Atxn1, Ataxin-1 in Rattus norvegicus

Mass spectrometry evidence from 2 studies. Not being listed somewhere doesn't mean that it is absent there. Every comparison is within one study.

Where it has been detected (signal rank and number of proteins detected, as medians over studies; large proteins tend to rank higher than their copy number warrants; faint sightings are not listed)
- NR8383 cells; no. 3800 of 6000 (1 study)
- INS-1E cells; no. 5700 of 10000 (1 study)

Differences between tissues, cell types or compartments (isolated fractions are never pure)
- Rattus norvegicus INS-1E cells | cytoplasm vs total lysate | 2.2-fold lower (n=3)
- Rattus norvegicus INS-1E cells | membrane fraction vs total lysate | 1.5-fold higher (n=3)